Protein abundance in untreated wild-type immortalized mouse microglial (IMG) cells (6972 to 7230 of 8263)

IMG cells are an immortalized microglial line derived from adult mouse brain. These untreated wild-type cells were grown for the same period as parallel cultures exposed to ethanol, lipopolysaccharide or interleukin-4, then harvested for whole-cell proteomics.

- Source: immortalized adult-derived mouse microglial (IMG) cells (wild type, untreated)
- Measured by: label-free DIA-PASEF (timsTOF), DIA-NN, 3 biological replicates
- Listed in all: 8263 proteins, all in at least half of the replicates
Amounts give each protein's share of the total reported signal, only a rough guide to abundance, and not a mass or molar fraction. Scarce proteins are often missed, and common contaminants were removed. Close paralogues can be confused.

- Runx3 – Runt-related transcription factor 3 [Q64131]: 8.4 ppm
- Gtpbp2 – GTP-binding protein 2 [Q3UJK4]: 8.4 ppm
- Aamdc – Mth938 domain-containing protein [Q8R0P4]: 8.4 ppm
- Mus81 – Structure-specific endonuclease subunit MUS81 [Q91ZJ0]: 8.4 ppm
- Eya1 – Protein phosphatase EYA1 [P97767]: 8.4 ppm
- Kif18a – Kinesin-like protein KIF18A [Q91WD7]: 8.3 ppm
- Cmbl – Carboxymethylenebutenolidase homolog [Q8R1G2]: 8.3 ppm
- Ppm1l – Protein phosphatase 1L [Q8BHN0]: 8.3 ppm
- Abl1 – Tyrosine-protein kinase ABL1 [P00520]: 8.3 ppm
- Mfsd3 – Major facilitator superfamily domain-containing protein 3 [Q5U419]: 8.3 ppm
- Zfp958 – Zinc finger protein 958 [F6R9A8]: 8.3 ppm
- Fancb – Fanconi anemia group B protein homolog [Q5XJY6]: 8.3 ppm
- Nudt4 – Diphosphoinositol polyphosphate phosphohydrolase 2 [Q8R2U6]: 8.3 ppm
- Mblac2 – Acyl-coenzyme A thioesterase MBLAC2 [Q8BL86]: 8.3 ppm
- Gm45871 – Predicted gene 45871 [A0A1B0GRI9]: 8.3 ppm
- Txndc11 – Thioredoxin domain-containing protein 11 [Q8K2W3]: 8.3 ppm
- Nudt16 – U8 snoRNA-decapping enzyme [Q6P3D0]: 8.3 ppm
- Papolg – Poly(A) polymerase gamma [Q6PCL9]: 8.3 ppm
- Atp11a – Phospholipid-transporting ATPase IH [P98197]: 8.3 ppm
- Rlig1 – RNA ligase 1 [Q8BHN7]: 8.3 ppm
- Spata2 – Spermatogenesis-associated protein 2 [Q8K004]: 8.3 ppm
- Prdm15 – PR domain zinc finger protein 15 [E9Q8T2]: 8.3 ppm
- Slc10a7 – Sodium/bile acid cotransporter 7 [Q5PT53]: 8.3 ppm
- Cd99l2 – CD99 antigen-like protein 2 [Q8BIF0]: 8.3 ppm
- Fbxl19 – F-box/LRR-repeat protein 19 [Q6PB97]: 8.3 ppm
- Arhgap17 – Rho GTPase-activating protein 17 [Q3UIA2]: 8.3 ppm
- Cd109 – CD109 antigen [Q8R422]: 8.3 ppm
- Btrc – F-box/WD repeat-containing protein 1A [Q3ULA2]: 8.3 ppm
- Cdc25c – M-phase inducer phosphatase 3 [P48967]: 8.3 ppm
- Fgd6 – FYVE, RhoGEF and PH domain-containing protein 6 [Q69ZL1]: 8.3 ppm
- Hmbox1 – Homeobox-containing protein 1 [Q8BJA3]: 8.3 ppm
- Magi2 – Membrane-associated guanylate kinase, WW and PDZ domain-containing protein 2 [Q9WVQ1]: 8.2 ppm
- Ggta1 – N-acetyllactosaminide alpha-1,3-galactosyltransferase [P23336]: 8.2 ppm
- Ccnd3 – G1/S-specific cyclin-D3 [P30282]: 8.2 ppm
- Klhl2 – Kelch-like protein 2 [Q8JZP3]: 8.2 ppm
- Zc3h10 – Zinc finger CCCH domain-containing protein 10 [Q8R205]: 8.2 ppm
- Cdk10 – Cyclin-dependent kinase 10 [Q3UMM4]: 8.2 ppm
- Gse1 – Genetic suppressor element 1 [Q3U3C9]: 8.2 ppm
- Pcgf6 – Polycomb group RING finger protein 6 [Q99NA9]: 8.2 ppm
- Pknox1 – Homeobox protein PKNOX1 [O70477]: 8.2 ppm
- Tecpr2 – Tectonin beta-propeller repeat-containing 2 [Q3UH45]: 8.2 ppm
- Klhl12 – Kelch-like protein 12 [Q8BZM0]: 8.2 ppm
- Phyh – Phytanoyl-CoA dioxygenase, peroxisomal [O35386]: 8.2 ppm
- Aktip – AKT-interacting protein [Q64362]: 8.2 ppm
- Bri3 – Membrane protein BRI3 [P28662]: 8.2 ppm
- Ankrd54 – Ankyrin repeat domain-containing protein 54 [Q91WK7]: 8.2 ppm
- Cdk19 – Cyclin-dependent kinase 19 [Q8BWD8]: 8.2 ppm
- Pwwp2a – PWWP domain-containing protein 2A [Q69Z61]: 8.2 ppm
- Dynlt3 – Dynein light chain Tctex-type 3 [P56387]: 8.1 ppm
- Rhbdd2 – Rhomboid domain-containing protein 2 [Q8VEK2]: 8.1 ppm
- Sh3tc1 – SH3 domain and tetratricopeptide repeats 1 [G3X9F6]: 8.1 ppm
- Dusp9 – Dual specificity protein phosphatase [Q7TNL7]: 8.1 ppm
- Mrc1 – Macrophage mannose receptor 1 [Q61830]: 8.1 ppm
- Rmi1 – RecQ-mediated genome instability protein 1 [Q9D4G9]: 8.1 ppm
- Ifit1 – Antiviral innate immune response effector IFIT1 [Q64282]: 8.1 ppm
- Tgif2 – Homeobox protein TGIF2 [Q8C0Y1]: 8.1 ppm
- Triobp – TRIO and F-actin-binding protein [Q99KW3]: 8.1 ppm
- C2cd3 – C2 domain-containing protein 3 [Q52KB6]: 8.1 ppm
- Def8 – Differentially expressed in FDCP 8 [Q99J78]: 8.1 ppm
- Spty2d1 – Protein SPT2 homolog [Q68FG3]: 8.1 ppm
- Cep85 – Centrosomal protein of 85 kDa [Q8BMK0]: 8.1 ppm
- Nlrp10 – NACHT, LRR and PYD domains-containing protein 10 [Q8CCN1]: 8.1 ppm
- Fbxo9 – F-box only protein 9 [Q8BK06]: 8.1 ppm
- Znf263 – Zinc finger protein 263 [Q8CF60]: 8.1 ppm
- Ezh1 – Histone-lysine N-methyltransferase EZH1 [P70351]: 8.1 ppm
- Psmc3ip – Homologous-pairing protein 2 homolog [O35047]: 8.1 ppm
- Kdm5b – Lysine-specific demethylase 5B [Q80Y84]: 8.1 ppm
- Tnfrsf1a – Tumor necrosis factor receptor superfamily member 1A [P25118]: 8.1 ppm
- Ccpg1 – Cell cycle progression protein 1 [Q640L3]: 8 ppm
- Atg9a – Autophagy-related protein 9A [Q68FE2]: 8 ppm
- St3gal2 – CMP-N-acetylneuraminate-beta-galactosamide-alpha-2,3-sialyltransferase 2 [Q11204]: 8 ppm
- Sufu – Suppressor of fused homolog [Q9Z0P7]: 8 ppm
- Fkbpl – FK506-binding protein-like [O35450]: 8 ppm
- Rbfox2 – RNA binding protein fox-1 homolog 2 [Q8BP71]: 8 ppm
- Q3U6N9 – UPF0488 protein C8orf33 homolog: 8 ppm
- Clk2 – Dual specificity protein kinase CLK2 [O35491]: 8 ppm
- Tmco6 – Transmembrane and coiled-coil domain-containing protein 6 [Q8BQX5]: 8 ppm
- TCAIM – T-cell activation inhibitor, mitochondrial [Q66JZ4]: 8 ppm
- Znf692 – Zinc finger protein 692 [Q3U381]: 8 ppm
- Mmgt2 – Membrane magnesium transporter 2 [Q8R3L0]: 8 ppm
- D17h6s53e – Uncharacterized protein C6orf47 homolog [Q9Z1R4]: 7.9 ppm
- Fbxl6 – F-box/LRR-repeat protein 6 [Q9QXW0]: 7.9 ppm
- Tnk2 – Activated CDC42 kinase 1 [O54967]: 7.9 ppm
- Nbr1 – Next to BRCA1 gene 1 protein [P97432]: 7.9 ppm
- Pnkd – Probable thioesterase PNKD [Q69ZP3]: 7.9 ppm
- Tp53 – Cellular tumor antigen p53 [P02340]: 7.9 ppm
- Traf3ip3 – TRAF3-interacting JNK-activating modulator [Q8C0G2]: 7.9 ppm
- Gstt3 – Glutathione S-transferase theta-3 [Q99L20]: 7.9 ppm
- Tbccd1 – TBCC domain-containing protein 1 [Q640P7]: 7.9 ppm
- Abhd14a – Protein ABHD14A [E9PW22]: 7.9 ppm
- Wdr24 – GATOR2 complex protein WDR24 [Q8CFJ9]: 7.9 ppm
- Mtbp – Mdm2-binding protein [Q8BJS8]: 7.9 ppm
- Sgsm3 – Small G protein signaling modulator 3 [Q8VCZ6]: 7.9 ppm
- Tmem131l – Transmembrane protein 131-like [Q3U3D7]: 7.9 ppm
- Fhit – Bis(5'-adenosyl)-triphosphatase [O89106]: 7.9 ppm
- Laptm4a – Lysosomal-associated transmembrane protein 4A [Q60961]: 7.9 ppm
- St6gal1 – Beta-galactoside alpha-2,6-sialyltransferase 1 [Q64685]: 7.9 ppm
- Cd74 – H-2 class II histocompatibility antigen gamma chain [P04441]: 7.9 ppm
- Zwint – Outer kinetochore KNL1 complex subunit ZWINT [Q9CQU5]: 7.8 ppm
- Cdc37l1 – Hsp90 co-chaperone Cdc37-like 1 [Q9CZP7]: 7.8 ppm
- Cenatac – Centrosomal AT-AC splicing factor [Q4VA36]: 7.8 ppm
- Plpp3 – Phospholipid phosphatase 3 [Q99JY8]: 7.8 ppm
- Zhx3 – Zinc fingers and homeoboxes protein 3 [Q8C0Q2]: 7.8 ppm
- Cfh – Complement factor H [P06909]: 7.8 ppm
- Rbm43 – RNA-binding protein 43 [Q99J64]: 7.8 ppm
- Stx3 – Syntaxin-3 [Q64704]: 7.8 ppm
- Zfp512b – Zinc finger protein 512B [B7ZCR6]: 7.8 ppm
- Sik2 – Serine/threonine-protein kinase SIK2 [Q8CFH6]: 7.8 ppm
- Asb3 – Ankyrin repeat and SOCS box protein 3 [Q9WV72]: 7.8 ppm
- Nlrc4 – NLR family CARD domain-containing protein 4 [Q3UP24]: 7.8 ppm
- Zfp617 – Zfp617 protein [Q91WM0]: 7.8 ppm
- Atxn1l – Ataxin-1-like [P0C7T6]: 7.8 ppm
- Esrra – Steroid hormone receptor ERR1 [O08580]: 7.8 ppm
- Fam193a – Protein FAM193A [M0QWZ1]: 7.8 ppm
- Mdfic – MyoD family inhibitor domain-containing protein [Q8BX65]: 7.8 ppm
- Rubcn – Run domain Beclin-1-interacting and cysteine-rich domain-containing protein [Q80U62]: 7.8 ppm
- Aph1c – Putative gamma-secretase subunit APH-1C [Q9DCZ9]: 7.8 ppm
- Borcs5 – BLOC-1-related complex subunit 5 [Q9D920]: 7.8 ppm
- Thap4 – Peroxynitrite isomerase THAP4 [Q6P3Z3]: 7.8 ppm
- Pibf1 – Progesterone immunomodulatory-binding factor 1 [E9Q6K3]: 7.8 ppm
- Fcgrt – IgG receptor FcRn large subunit p51 [Q61559]: 7.8 ppm
- Sh2b3 – SH2B adapter protein 3 [O09039]: 7.7 ppm
- Coq8a – Atypical kinase COQ8A, mitochondrial [Q60936]: 7.7 ppm
- Ppp2r3c – Serine/threonine-protein phosphatase 2A regulatory subunit B'' subunit gamma [Q9JK24]: 7.7 ppm
- Kdm4b – Lysine-specific demethylase 4B [Q91VY5]: 7.7 ppm
- Cyb5d2 – Neuferricin [Q5SSH8]: 7.7 ppm
- Ybx2 – Y-box-binding protein 2 [Q9Z2C8]: 7.7 ppm
- Fbxw8 – F-box/WD repeat-containing protein 8 [Q8BIA4]: 7.7 ppm
- Gstcd – Glutathione S-transferase C-terminal domain-containing protein [Q5RL51]: 7.7 ppm
- Ift172 – Intraflagellar transport protein 172 homolog [Q6VH22]: 7.7 ppm
- Fam222b – Protein FAM222B [Q6P539]: 7.7 ppm
- Phf12 – PHD finger protein 12 [Q5SPL2]: 7.7 ppm
- Col12a1 – Collagen alpha-1(XII) chain [Q60847]: 7.7 ppm
- Cd300ld – CMRF35-like molecule 5 [Q8VCH2]: 7.7 ppm
- Mettl27 – Methyltransferase-like 27 [Q8BGM4]: 7.7 ppm
- Rnf135 – E3 ubiquitin-protein ligase RNF135 [Q9CWS1]: 7.6 ppm
- Edem1 – ER degradation-enhancing alpha-mannosidase-like protein 1 [Q925U4]: 7.6 ppm
- Galt – Galactose-1-phosphate uridylyltransferase [Q03249]: 7.6 ppm
- Mycbp – c-Myc-binding protein [Q9EQS3]: 7.6 ppm
- Furin – Furin [P23188]: 7.6 ppm
- Znf276 – Zinc finger protein 276 [Q8CE64]: 7.6 ppm
- Smad5 – Mothers against decapentaplegic homolog 5 [P97454]: 7.6 ppm
- Amz1 – Archaemetzincin-1 [Q8BVF9]: 7.6 ppm
- Cep120 – Centrosomal protein of 120 kDa [Q7TSG1]: 7.6 ppm
- Il7r – Interleukin-7 receptor subunit alpha [P16872]: 7.6 ppm
- Ell2 – RNA polymerase II elongation factor ELL2 [Q3UKU1]: 7.6 ppm
- Styx – Serine/threonine/tyrosine-interacting protein [Q60969]: 7.6 ppm
- Dvl3 – Segment polarity protein dishevelled homolog DVL-3 [Q61062]: 7.6 ppm
- Slc5a3 – Sodium/myo-inositol cotransporter [Q9JKZ2]: 7.6 ppm
- Tepsin – AP-4 complex accessory subunit Tepsin [Q3U3N6]: 7.6 ppm
- Nlrp9c – NACHT, LRR and PYD domains-containing protein 9C [Q66X01]: 7.6 ppm
- Foxp4 – Forkhead box protein P4 [Q9DBY0]: 7.6 ppm
- Zfp97 – Zinc finger protein 97 [E9PZP6]: 7.6 ppm
- Fbxw9 – F-box and WD-40 domain protein 9 [F8VPX2]: 7.6 ppm
- Zmiz2 – Zinc finger MIZ domain-containing protein 2 [Q8CIE2]: 7.6 ppm
- Ankrd50 – Ankyrin repeat domain 50 [F7BE84]: 7.6 ppm
- Ptrhd1 – Putative peptidyl-tRNA hydrolase PTRHD1 [D3Z4S3]: 7.6 ppm
- Atf6 – Cyclic AMP-dependent transcription factor ATF-6 alpha [F6VAN0]: 7.6 ppm
- Knstrn – Small kinetochore-associated protein [Q9D9Z1]: 7.6 ppm
- Rad9a – Cell cycle checkpoint control protein RAD9A [Q9Z0F6]: 7.5 ppm
- Naa80 – N-alpha-acetyltransferase 80 [Q9R123]: 7.5 ppm
- Atpif1 – ATP synthase F1 subunit epsilon [E9PV44]: 7.5 ppm
- Trafd1 – TRAF-type zinc finger domain-containing protein 1 [Q3UDK1]: 7.5 ppm
- Etfbkmt – Electron transfer flavoprotein beta subunit lysine methyltransferase [Q80ZM3]: 7.5 ppm
- Ca12 – Carbonic anhydrase 12 [Q8CI85]: 7.5 ppm
- Znf574 – Zinc finger protein 574 [Q8BY46]: 7.5 ppm
- Jak2 – Tyrosine-protein kinase JAK2 [Q62120]: 7.5 ppm
- Rapgef2 – Rap guanine nucleotide exchange factor 2 [Q8CHG7]: 7.5 ppm
- Fsd1l – FSD1-like protein [Q8BYN5]: 7.5 ppm
- Mcph1 – Microcephalin [Q7TT79]: 7.5 ppm
- Mical2 – [F-actin]-monooxygenase MICAL2 [Q8BML1]: 7.5 ppm
- Uck1 – Uridine-cytidine kinase 1 [P52623]: 7.5 ppm
- Tinf2 – TERF1-interacting nuclear factor 2 [Q9QXG9]: 7.5 ppm
- Trpm2 – Transient receptor potential cation channel subfamily M member 2 [Q91YD4]: 7.5 ppm
- Tlr4 – Toll-like receptor 4 [Q9QUK6]: 7.4 ppm
- Fas – Tumor necrosis factor receptor superfamily member 6 [P25446]: 7.4 ppm
- Mastl – Serine/threonine-protein kinase greatwall [Q8C0P0]: 7.4 ppm
- Dtwd2 – tRNA-uridine aminocarboxypropyltransferase 2 [Q9D0U1]: 7.4 ppm
- Bdp1 – Transcription factor TFIIIB component B'' homolog [Q571C7]: 7.4 ppm
- Dtwd1 – tRNA-uridine aminocarboxypropyltransferase 1 [Q9D8U7]: 7.4 ppm
- Cd151 – CD151 antigen [O35566]: 7.4 ppm
- Spred2 – Sprouty-related, EVH1 domain-containing protein 2 [Q924S7]: 7.4 ppm
- Ckap2l – Cytoskeleton-associated protein 2-like [Q7TS74]: 7.4 ppm
- Heca – Hdc homolog, cell cycle regulator [Q3V1N5]: 7.4 ppm
- Pgghg – Protein-glucosylgalactosylhydroxylysine glucosidase [Q8BP56]: 7.4 ppm
- Filip1l – Filamin A-interacting protein 1-like [Q6P6L0]: 7.4 ppm
- Slc26a11 – Sodium-independent sulfate anion transporter [Q80ZD3]: 7.4 ppm
- Nprl3 – GATOR1 complex protein NPRL3 [Q8VIJ8]: 7.4 ppm
- Smyd4 – Protein-lysine N-methyltransferase SMYD4 [Q8BTK5]: 7.4 ppm
- Mtfmt – Methionyl-tRNA formyltransferase, mitochondrial [Q9D799]: 7.4 ppm
- Snx24 – Sorting nexin-24 [Q9CRB0]: 7.4 ppm
- Uty – Histone demethylase UTY [P79457]: 7.4 ppm
- Ankrd39 – Ankyrin repeat domain-containing protein 39 [Q9D2X0]: 7.3 ppm
- Erbb4 – Receptor tyrosine-protein kinase erbB-4 [Q61527]: 7.3 ppm
- Mvb12b – Multivesicular body subunit 12B [Q6KAU4]: 7.3 ppm
- Fyco1 – FYVE and coiled-coil domain-containing protein 1 [Q8VDC1]: 7.3 ppm
- Zmym3 – Zinc finger MYM-type protein 3 [Q9JLM4]: 7.3 ppm
- Gnb1l – Guanine nucleotide-binding protein subunit beta-like protein 1 [Q9EQ15]: 7.3 ppm
- Rpusd1 – RNA pseudouridylate synthase domain-containing protein 1 [Q8VCZ8]: 7.3 ppm
- Ngrn – Neugrin [Q99KS2]: 7.3 ppm
- Cdkl2 – Cyclin-dependent kinase-like 2 [Q9QUK0]: 7.3 ppm
- Dzip3 – E3 ubiquitin-protein ligase DZIP3 [Q7TPV2]: 7.3 ppm
- Sort1 – Sortilin [Q6PHU5]: 7.3 ppm
- Tprn – Taperin [A2AI08]: 7.3 ppm
- Plekha5 – Pleckstrin homology domain-containing, family A member 5 [E9Q6H8]: 7.3 ppm
- Crtc3 – CREB-regulated transcription coactivator 3 [Q91X84]: 7.3 ppm
- Ptrh1 – Probable peptidyl-tRNA hydrolase [Q8BW00]: 7.3 ppm
- Il17ra – Interleukin-17 receptor A [Q60943]: 7.3 ppm
- Nbeal1 – Neurobeachin-like 1 [E9PYP2]: 7.3 ppm
- Amotl1 – Angiomotin-like protein 1 [Q9D4H4]: 7.2 ppm
- Snapc4 – snRNA-activating protein complex subunit 4 [Q8BP86]: 7.2 ppm
- Cenpi – Centromere protein I [Q8K1K4]: 7.2 ppm
- Ccndbp1 – Cyclin-D1-binding protein 1 [Q3TVC7]: 7.2 ppm
- Dipk1a – Divergent protein kinase domain 1A [Q9D6I7]: 7.2 ppm
- Rin1 – Ras and Rab interactor 1 [Q921Q7]: 7.2 ppm
- Znf365 – Protein ZNF365 [Q8BG89]: 7.2 ppm
- Cdc26 – Anaphase-promoting complex subunit CDC26 [Q99JP4]: 7.2 ppm
- Lsm10 – U7 snRNA-associated Sm-like protein LSm10 [Q8QZX5]: 7.2 ppm
- Sipa1l2 – Signal-induced proliferation-associated 1-like protein 2 [Q80TE4]: 7.2 ppm
- Foxred2 – FAD-dependent oxidoreductase domain-containing protein 2 [Q3USW5]: 7.2 ppm
- Fam135a – Protein FAM135A [Q6NS59]: 7.2 ppm
- Ifnar2 – Interferon alpha/beta receptor 2 [O35664]: 7.2 ppm
- Dnajc19 – Mitochondrial import inner membrane translocase subunit TIM14 [Q9CQV7]: 7.2 ppm
- Tmem129 – E3 ubiquitin-protein ligase TM129 [Q8K304]: 7.2 ppm
- Dennd5a – DENN domain-containing protein 5A [Q6PAL8]: 7.2 ppm
- Rpusd3 – Mitochondrial mRNA pseudouridine synthase Rpusd3 [Q14AI6]: 7.2 ppm
- Zscan21 – Zinc finger and SCAN domain-containing protein 21 [Q07231]: 7.2 ppm
- Chst12 – Carbohydrate sulfotransferase 12 [Q99LL3]: 7.2 ppm
- Dynlt2b – Dynein light chain Tctex-type protein 2B [Q9CQ66]: 7.2 ppm
- Chmp1b2 – Charged multivesicular body protein 1B2 [Q9CQD4]: 7.2 ppm
- Pigh – Phosphatidylinositol N-acetylglucosaminyltransferase subunit H [Q5M9N4]: 7.2 ppm
- Naaa – N-acylethanolamine-hydrolyzing acid amidase [Q9D7V9]: 7.1 ppm
- Traf3ip1 – TRAF3-interacting protein 1 [Q149C2]: 7.1 ppm
- Neurl4 – Neuralized-like protein 4 [Q5NCX5]: 7.1 ppm
- Coq2 – 4-hydroxybenzoate polyprenyltransferase, mitochondrial [Q66JT7]: 7.1 ppm
- Zfp169 – Zinc finger protein 169 [E9Q3R6]: 7.1 ppm
- Ifit2 – Interferon-induced protein with tetratricopeptide repeats 2 [Q64112]: 7.1 ppm
- Borcs7 – BLOC-1-related complex subunit 7 [Q9CRC6]: 7.1 ppm
- Napepld – N-acyl-phosphatidylethanolamine-hydrolyzing phospholipase D [Q8BH82]: 7.1 ppm
- Deaf1 – Deformed epidermal autoregulatory factor 1 homolog [Q9Z1T5]: 7.1 ppm
- Pygo2 – Pygopus 2 [Q3V113]: 7.1 ppm
- Mocs1 – Molybdenum cofactor biosynthesis protein 1 [Q5RKZ7]: 7.1 ppm
- Ccnyl1 – Cyclin-Y-like protein 1 [D3YUJ3]: 7.1 ppm
- Nrros – Transforming growth factor beta activator LRRC33 [Q8BMT4]: 7.1 ppm
- Herpud1 – Homocysteine-responsive endoplasmic reticulum-resident ubiquitin-like domain member 1 protein [Q9JJK5]: 7.1 ppm
- Usp42 – Ubiquitin carboxyl-terminal hydrolase 42 [B2RQC2]: 7.1 ppm
- Hgfac – Hepatocyte growth factor activator serine protease [Q9R098]: 7.1 ppm
- Tasl – TLR adapter interacting with SLC15A4 on the lysosome [Q9D3J9]: 7.1 ppm
- S1pr2 – Sphingosine 1-phosphate receptor 2 [P52592]: 7.1 ppm
- Dynll2 – Dynein light chain 2, cytoplasmic [Q9D0M5]: 7 ppm
- Map3k11 – Mitogen-activated protein kinase kinase kinase 11 [Q80XI6]: 7 ppm
- Iftap – Intraflagellar transport-associated protein [Q9CQI4]: 7 ppm
- Dennd1c – DENN domain-containing protein 1C [Q8CFK6]: 7 ppm
- Rgn – Regucalcin [Q64374]: 7 ppm
- Gpn2 – GPN-loop GTPase 2 [Q8VEJ1]: 7 ppm
- Kxd1 – KxDL motif-containing protein 1 [Q80XH1]: 7 ppm
- Traf3 – TNF receptor-associated factor 3 [Q60803]: 7 ppm
- Ube3b – Ubiquitin-protein ligase E3B [Q9ES34]: 7 ppm
- Crybg1 – Crystallin beta-gamma domain-containing 1 [A0A0G2JG52]: 7 ppm